== GMFB Glia maturation factor in Sus scrofa [I3L5V7] ==

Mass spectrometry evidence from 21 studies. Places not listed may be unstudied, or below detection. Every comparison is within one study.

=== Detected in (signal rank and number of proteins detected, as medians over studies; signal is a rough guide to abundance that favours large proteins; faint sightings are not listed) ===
cerebral cortex	rank 560 of 4600 (1 study)
caudate nucleus	rank 600 of 5100 (1 study)
jejunum	rank 520 of 3500 (1 study)
cecum	rank 600 of 3500 (1 study)
ileum	rank 660 of 3300 (1 study)
longissimus dorsi muscle	rank 860 of 5100 (1 study)
duodenum	rank 880 of 3500 (1 study)
peripheral blood mononuclear cells	rank 800 of 2800 (1 study)
endometrium	rank 1100 of 5100 (1 study)
pancreatic ductal organoids	rank 1500 of 8300 (1 study)
stomach pylorus	rank 930 of 3000 (1 study)
granulosa cells	rank 1000 of 3700 (2 studies, 700 to 1400)
distal colon	rank 1000 of 3200 (1 study)
anterior pituitary cells	rank 1600 of 6400 (1 study)
kidney	rank 1200 of 3300 (1 study)
liver	rank 1300 of 3700 (2 studies, 1100 to 1500)
lung	rank 1400 of 4200 (2 studies, 1300 to 1600)
stomach fundus	rank 1100 of 2400 (1 study)
fermented sausage (Sus scrofa with Lactococcus lactis)	rank 1200 of 1900 (1 study)
airway leukocytes	rank 1400 of 2400 (1 study)
skeletal muscle	rank 1800 of 3000 (1 study)
lung	rank 2300 of 4600 (1 study)
pancreas	rank 2800 of 6500 (2 studies, 2700 to 2800)
lung lower lobe	rank 2100 of 3200 (1 study)
lung upper lobe	rank 2000 of 2900 (1 study)

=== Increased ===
360 days vs 60 days of age, in backfat of Ningxiang barrow pigs: 1.4-fold (n=3)

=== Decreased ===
6 months vs 0 months old, large-body Lijiang pigs, in longissimus dorsi muscle of large-body Lijiang pigs: 1.6-fold (n=3)